Title: Proteins co-purifying with ALFA-tagged Lcb1 lacking its first transmembrane helix in baker's yeast, compared with an untagged control

Lcb1 is one of the two catalytic-core subunits of yeast serine palmitoyltransferase, the enzyme that starts sphingolipid synthesis at the endoplasmic reticulum and is held in check by the Orm proteins. Here the bait was a version of Lcb1 missing its first transmembrane helix, carrying an ALFA tag. It was pulled down on anti-ALFA nanobody beads from GDN-solubilized lysates of exponentially growing yeast and compared with the same procedure on cells whose Lcb1 has no tag.

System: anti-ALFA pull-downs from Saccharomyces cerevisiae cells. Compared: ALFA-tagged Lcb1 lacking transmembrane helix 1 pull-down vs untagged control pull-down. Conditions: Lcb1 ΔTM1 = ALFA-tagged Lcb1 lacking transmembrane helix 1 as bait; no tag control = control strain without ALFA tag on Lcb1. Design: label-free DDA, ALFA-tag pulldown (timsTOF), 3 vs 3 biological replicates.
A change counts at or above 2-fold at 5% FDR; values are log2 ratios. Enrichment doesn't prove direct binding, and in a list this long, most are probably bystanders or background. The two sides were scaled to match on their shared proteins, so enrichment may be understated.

Of 2616 proteins tested, 206 were enriched.

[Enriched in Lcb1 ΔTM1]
Gene	Name	Log2 ratio	Replicates agreeing	q
LCB2	Serine palmitoyltransferase 2	+8.7	3/3	1e-05
LCB1	Serine palmitoyltransferase 1	+8.4	3/3	6e-05
SAC1	Phosphatidylinositol-3-phosphatase SAC1	+5.6	3/3	1e-05
ISC1	Inositol phosphosphingolipids phospholipase C	+4.2	3/3	0.0009
ORM1	Protein ORM1	+3.9	3/3	0.0005
ENV11	Late endosome and vacuole interface protein 11	+3.8	2/2	0.02
YPT7	Ypt/Rab-type GTPase YPT7	+3.6	3/3	0.0002
USA1	U1 SNP1-associating protein 1	+3.2	3/3	0.009
COQ11	MIOREX complex component 2	+3.2	2/2	0.04
ERG2	C-8 sterol isomerase ERG2	+3.2	3/3	0.0007
ARG1	Argininosuccinate synthase	+3.1	3/3	0.002
LCB4	Sphingoid long chain base kinase 4	+3.1	3/3	0.001
NPP1	Ectonucleotide pyrophosphatase/phosphodiesterase 1	+3.0	3/3	0.002
PEP1	Vacuolar protein sorting/targeting protein VPS10	+3.0	3/3	0.0001
AKR1	Palmitoyltransferase AKR1	+2.9	3/3	0.0004
HSP12	12 kDa heat shock protein	+2.8	3/3	0.0004
ALG2	Alpha-1,3/1,6-mannosyltransferase ALG2	+2.8	3/3	0.002
VAM6	Vacuolar morphogenesis protein 6	+2.8	2/2	0.01
YKL100C	Probable intramembrane protease YKL100C	+2.8	3/3	0.0007
ALG11	GDP-Man:Man(3)GlcNAc(2)-PP-Dol alpha-1,2-mannosyltransferase	+2.8	3/3	0.02
TPO5	Polyamine transporter TPO5	+2.8	3/3	0.002
YIP5	Protein YIP5	+2.8	3/3	0.001
ANR2	Uncharacterized protein ANR2	+2.8	3/3	0.0007
HFD1	Fatty aldehyde dehydrogenase HFD1	+2.7	3/3	0.0007
PMC1	Calcium-transporting ATPase 2	+2.7	3/3	0.01
UIP3	ULP1-interacting protein 3	+2.7	3/3	0.003
ARG5,6	Protein ARG5,6, mitochondrial	+2.6	3/3	0.0002
PEX30	Peroxisomal membrane protein PEX30	+2.6	3/3	0.009
DPM1	Dolichol-phosphate mannosyltransferase	+2.5	3/3	0.0002
ERG9	Squalene synthase ERG9	+2.5	3/3	0.0004
MSC7	Putative aldehyde dehydrogenase-like protein YHR039C	+2.5	3/3	0.0002
TVP23	Golgi apparatus membrane protein TVP23	+2.4	3/3	0.002
YOP1	Protein YOP1	+2.3	3/3	0.0003
GUT2	Glycerol-3-phosphate dehydrogenase, mitochondrial	+2.3	3/3	0.005
SEY1	Protein SEY1	+2.3	3/3	0.0003
MIM2	Mitochondrial import protein 2	+2.3	3/3	0.006
SFT2	Protein transport protein SFT2	+2.2	3/3	0.0004
ERG26	Sterol-4-alpha-carboxylate 3-dehydrogenase ERG26, decarboxylating	+2.2	3/3	0.0003
LAM6	Membrane-anchored lipid-binding protein LAM6	+2.2	3/3	0.002
ERG6	Sterol 24-C-methyltransferase ERG6	+2.2	3/3	0.0003
STE13	Dipeptidyl aminopeptidase A	+2.1	3/3	0.04
GET1	Golgi to ER traffic protein 1	+2.1	3/3	0.0004
IMD2	Inosine-5'-monophosphate dehydrogenase 2	+2.1	3/3	0.003
MDL2	ATP-dependent permease MDL2, mitochondrial	+2.1	3/3	0.01
CPA2	Carbamoyl phosphate synthase arginine-specific large chain	+2.1	3/3	0.002
AYR1	NADPH-dependent 1-acyldihydroxyacetone phosphate reductase	+2.0	3/3	0.002
TVP18	Golgi apparatus membrane protein TVP18	+2.0	3/3	0.008
FAT1	Very long-chain fatty acid transport protein	+2.0	3/3	0.0007
GNT1	Glucose N-acetyltransferase 1	+2.0	3/3	0.004
TED1	Protein TED1	+2.0	3/3	0.003
EMP70	Transmembrane 9 superfamily member 1	+2.0	3/3	0.0007
MTC1	Maintenance of telomere capping protein 1	+1.9	3/3	0.0005
DJP1	DnaJ-like protein 1	+1.9	3/3	0.005
SNL1	HSP70 co-chaperone SNL1	+1.8	3/3	0.0004
NCP1	NADPH--cytochrome P450 reductase	+1.8	3/3	0.0004
ERG1	Squalene epoxidase ERG1	+1.8	3/3	0.001
ERG27	3-keto-steroid reductase ERG27	+1.8	3/3	0.0007
HIS5	Histidinol-phosphate aminotransferase	+1.8	3/3	0.008
GEF1	Anion/proton exchange transporter GEF1	+1.8	3/3	0.003
EHT1	Medium-chain fatty acid ethyl ester synthase/esterase 2	+1.7	3/3	0.0005
ECM29	Proteasome component ECM29	+1.7	3/3	0.002
RTN1	Reticulon-like protein 1	+1.7	3/3	0.001
MET5	Sulfite reductase [NADPH] subunit beta	+1.7	3/3	0.05
ERO1	Endoplasmic oxidoreductin-1	+1.7	3/3	0.007
KTR6	Mannosyltransferase KTR6	+1.7	3/3	0.02
ATG27	Autophagy-related protein 27	+1.7	3/3	0.003
DSC3	DSC E3 ubiquitin ligase complex subunit 3	+1.7	3/3	0.01
RMD8	Sporulation protein RMD8	+1.7	3/3	0.02
GET2	Golgi to ER traffic protein 2	+1.7	3/3	0.01
EMC5	ER membrane protein complex subunit 5	+1.7	3/3	0.006
RPL22B	Large ribosomal subunit protein eL22B	+1.7	3/3	0.02
SCS7	Ceramide very long chain fatty acid hydroxylase SCS7	+1.7	3/3	0.002
ERG11	Lanosterol 14-alpha demethylase CYP51	+1.7	3/3	0.0004
CCC2	Copper-transporting ATPase	+1.6	3/3	0.006
DRS2	Phospholipid-transporting ATPase DRS2	+1.6	3/3	0.01
ICE2	Protein ICE2	+1.6	3/3	0.007
ALO1	D-arabinono-1,4-lactone oxidase	+1.6	3/3	0.003
SLA2	Protein SLA2	+1.6	3/3	0.008
TVP38	Golgi apparatus membrane protein TVP38	+1.6	3/3	0.004
VPS13	Intermembrane lipid transfer protein VPS13	+1.6	3/3	0.0007
PEP4	Saccharopepsin	+1.6	3/3	0.002
SHE10	Outer spore wall assembly protein SHE10	+1.6	3/3	0.001
YCR061W	Uncharacterized membrane protein YCR061W	+1.6	3/3	0.008
TLG2	t-SNARE affecting a late Golgi compartment protein 2	+1.5	3/3	0.006
VOA1	V0 assembly protein 1	+1.5	3/3	0.007
DPP1	Diacylglycerol pyrophosphate phosphatase 1	+1.5	3/3	0.007
STV1	V-type proton ATPase subunit a, Golgi isoform	+1.5	3/3	0.002
PDR17	Phosphatidylinositol transfer protein PDR17	+1.5	3/3	0.02
YMR209C	Uncharacterized protein YMR209C	+1.5	3/3	0.008
EMC1	ER membrane protein complex subunit 1	+1.5	3/3	0.02
YDR391C	Uncharacterized protein YDR391C	+1.5	3/3	0.004
CIR2	Probable electron transfer flavoprotein-ubiquinone oxidoreductase, mitochondrial	+1.5	3/3	0.01
SPC3	Signal peptidase complex subunit 3	+1.5	3/3	0.002
GCN1	eIF-2-alpha kinase activator GCN1	+1.5	3/3	0.001
YET1	Endoplasmic reticulum transmembrane protein 1	+1.5	3/3	0.01
HSP104	Heat shock protein 104	+1.5	3/3	0.005
ERG4	Delta(24(24(1)))-sterol reductase ERG4	+1.5	3/3	0.0007
YOR131C	Uncharacterized hydrolase YOR131C	+1.5	3/3	0.008
APQ12	Nuclear membrane organization protein APQ12	+1.4	3/3	0.008
UBC6	Ubiquitin-conjugating enzyme E2 6	+1.4	3/3	0.004
SPF1	Endoplasmic reticulum transmembrane helix translocase	+1.4	3/3	0.0007
PHO90	Low-affinity phosphate transporter PHO90	+1.4	3/3	0.03
ERG3	Delta(7)-sterol 5(6)-desaturase ERG3	+1.4	3/3	0.007
PSG1	PMA1 stabilization in the Golgi protein 1	+1.4	3/3	0.02
EMC10	Endoplasmic reticulum membrane protein complex subunit 10	+1.4	3/3	0.01
GYP7	GTPase-activating protein GYP7	+1.4	3/3	0.01
PTM1	Membrane protein PTM1	+1.4	3/3	0.002
GET3	ATPase GET3	+1.4	3/3	0.002
DLD1	D-lactate dehydrogenase [cytochrome] 1, mitochondrial	+1.4	3/3	0.002
GOS1	Golgi SNAP receptor complex member 1	+1.4	3/3	0.01
SSM4	ERAD-associated E3 ubiquitin-protein ligase DOA10	+1.4	3/3	0.006
VPS45	Vacuolar protein sorting-associated protein 45	+1.4	3/3	0.01
YET3	Endoplasmic reticulum transmembrane protein 3	+1.4	3/3	0.003
SED5	Integral membrane protein SED5	+1.3	3/3	0.007
PER33	Pore and endoplasmic reticulum protein of 33 kDa	+1.3	2/2	0.04
SEC12	Guanine nucleotide-exchange factor SEC12	+1.3	3/3	0.01
CCC1	Protein CCC1	+1.3	3/3	0.005
FTH1	Iron transporter FTH1	+1.3	3/3	0.03
DOP1	Protein DOP1	+1.3	3/3	0.002
GSF2	Glucose-signaling factor 2	+1.3	3/3	0.001
NSG1	Protein NSG1	+1.3	3/3	0.03
DCS1	m7GpppX diphosphatase	+1.3	3/3	0.003
TWF1	Twinfilin-1	+1.3	3/3	0.03
MNN1	Alpha-1,3-mannosyltransferase MNN1	+1.3	3/3	0.008
NUP188	Nucleoporin NUP188	+1.3	3/3	0.03
PMT6	Dolichyl-phosphate-mannose--protein mannosyltransferase 6	+1.3	3/3	0.02
SLM4	Protein SLM4	+1.3	3/3	0.006
CYB5	Cytochrome b5	+1.3	3/3	0.02
AIM6	Altered inheritance of mitochondria protein 6	+1.3	3/3	0.02
NUS1	Dehydrodolichyl diphosphate synthase complex subunit NUS1	+1.3	3/3	0.004
PTH2	Peptidyl-tRNA hydrolase 2	+1.3	3/3	0.03
ALE1	Lysophospholipid acyltransferase	+1.3	3/3	0.01
NTE1	Lysophospholipase NTE1	+1.3	3/3	0.008
KRE2	Glycolipid 2-alpha-mannosyltransferase	+1.3	3/3	0.003
DNM1	Dynamin-related protein DNM1	+1.3	3/3	0.003
ALG9	Alpha-1,2-mannosyltransferase ALG9	+1.3	3/3	0.01
CRM1	Exportin-1	+1.3	3/3	0.003
KEX1	Pheromone-processing carboxypeptidase KEX1	+1.3	3/3	0.02
PGA2	Processing of GAS1 and ALP protein 2	+1.2	3/3	0.01
TAO3	Cell morphogenesis protein PAG1	+1.2	3/3	0.04
ALG12	Dol-P-Man:Man(7)GlcNAc(2)-PP-Dol alpha-1,6-mannosyltransferase	+1.2	3/3	0.03
OST1	Dolichyl-diphosphooligosaccharide--protein glycosyltransferase subunit 1	+1.2	3/3	0.01
SAM35	Sorting assembly machinery 35 kDa subunit	+1.2	3/3	0.03
TDH1	Glyceraldehyde-3-phosphate dehydrogenase 1	+1.2	3/3	0.03
KTR1	Alpha-1,2 mannosyltransferase KTR1	+1.2	3/3	0.002
SCS2	Vesicle-associated membrane protein-associated protein SCS2	+1.2	3/3	0.002
FZO1	Mitofusin FZO1	+1.2	3/3	0.04
UBP15	Ubiquitin carboxyl-terminal hydrolase 15	+1.2	3/3	0.003
MON2	Protein MON2	+1.2	3/3	0.01
WBP1	Dolichyl-diphosphooligosaccharide--protein glycosyltransferase subunit WBP1	+1.2	3/3	0.004
TCB1	Tricalbin-1	+1.2	3/3	0.002
UFD4	Ubiquitin fusion degradation protein 4	+1.2	3/3	0.005
LYS20	Homocitrate synthase, cytosolic isozyme	+1.2	3/3	0.008
AVL9	Late secretory pathway protein AVL9	+1.2	3/3	0.007
YIF1	Protein transport protein YIF1	+1.2	3/3	0.002
MNN5	Alpha-1,2-mannosyltransferase MNN5	+1.2	3/3	0.002
YDR476C	Uncharacterized protein YDR476C	+1.1	3/3	0.009
MNN2	Alpha-1,2-mannosyltransferase MNN2	+1.1	3/3	0.004
BOS1	Protein transport protein BOS1	+1.1	3/3	0.02
HIS4	Histidine biosynthesis trifunctional protein	+1.1	3/3	0.003
MDN1	Midasin	+1.1	3/3	0.002
ELO2	Fatty acid elongase 2	+1.1	3/3	0.04
HLJ1	Protein HLJ1	+1.1	3/3	0.02
ELO3	Fatty acid elongase 3	+1.1	3/3	0.004
PGA3	Plasma membrane-associated coenzyme Q6 reductase PGA3	+1.1	3/3	0.007
PGM2	Phosphoglucomutase 2	+1.1	3/3	0.04
TOP2	DNA topoisomerase 2	+1.1	3/3	0.008
CHS3	Chitin synthase 3	+1.1	3/3	0.008
ARG7	Arginine biosynthesis bifunctional protein ArgJ, mitochondrial	+1.1	3/3	0.004
GEA2	ARF guanine-nucleotide exchange factor 2	+1.1	3/3	0.008
SHE4	SWI5-dependent HO expression protein 4	+1.1	3/3	0.03
ZTA1	Probable quinone oxidoreductase	+1.1	3/3	0.03
GGC1	Mitochondrial GTP/GDP carrier protein 1	+1.1	3/3	0.002
GEA1	ARF guanine-nucleotide exchange factor 1	+1.1	3/3	0.01
MMT2	Mitochondrial metal transporter 2	+1.1	3/3	0.03
VTC5	Vacuole transporter chaperone complex subunit 5	+1.1	3/3	0.006
GPI17	GPI transamidase component GPI17	+1.1	3/3	0.01
EMP24	Endosomal protein P24B	+1.1	3/3	0.004
SSH1	Sec sixty-one protein homolog	+1.1	3/3	0.003
TRP4	Anthranilate phosphoribosyltransferase	+1.1	3/3	0.02
STE24	CAAX prenyl protease 1	+1.1	3/3	0.006
VMA22	Vacuolar ATPase assembly protein VMA22	+1.1	3/3	0.02
ERG5	C-22 sterol desaturase ERG5	+1.1	3/3	0.006
PBR1	Uncharacterized oxidoreductase YNL181W	+1.1	3/3	0.006
AIM9	Altered inheritance of mitochondria protein 9, mitochondrial	+1.1	3/3	0.004
SEC63	Protein translocation protein SEC63	+1.0	3/3	0.002
YMR178W	Uncharacterized protein YMR178W	+1.0	3/3	0.007
TCB3	Tricalbin-3	+1.0	3/3	0.003
CBF1	Centromere-binding protein 1	+1.0	3/3	0.01
EMC2	ER membrane protein complex subunit 2	+1.0	3/3	0.04
RKR1	E3 ubiquitin-protein ligase listerin	+1.0	3/3	0.01
SEC7	ADP-ribosylation factor guanine nucleotide-exchange factor SEC7	+1.0	3/3	0.01
TYW1	S-adenosyl-L-methionine-dependent tRNA 4-demethylwyosine synthase	+1.0	3/3	0.01
VPS1	Vacuolar protein sorting-associated protein 1	+1.0	3/3	0.007
NVJ2	Nucleus-vacuole junction protein 2	+1.0	3/3	0.007
UFD2	E4 ubiquitin-protein ligase UFD2	+1.0	3/3	0.008
MNS1	Endoplasmic reticulum mannosyl-oligosaccharide 1,2-alpha-mannosidase	+1.0	3/3	0.01
KRE6	Beta-glucan synthesis-associated protein KRE6	+1.0	3/3	0.006
ARE2	Sterol O-acyltransferase 2	+1.0	3/3	0.02
DIE2	Dol-P-Glc:Glc(2)Man(9)GlcNAc(2)-PP-Dol alpha-1,2-glucosyltransferase	+1.0	3/3	0.02

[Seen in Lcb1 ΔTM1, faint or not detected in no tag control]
Gene	Protein	Replicates detected
TSC3	Serine palmitoyltransferase-regulating protein TSC3	3/3
GCV2	Glycine dehydrogenase (decarboxylating), mitochondrial	3/3
RIB5	Riboflavin synthase	3/3
UBC4	Ubiquitin-conjugating enzyme E2 4	3/3
YPL109C	ABC1 family protein YPL109C, mitochondrial	3/3
TSL1	Trehalose synthase complex regulatory subunit TSL1	3/3

LCB2 and TSC3 still co-purify with the truncated bait, so the core enzyme forms without the first transmembrane helix. ORM1 is enriched far less strongly than the catalytic subunits. Several vacuolar and endosomal proteins such as YPT7, VAM6, PEP1 and ENV11 also appear, and soluble metabolic enzymes such as ARG1 may reflect abundance changes in the mutant cells rather than direct binding.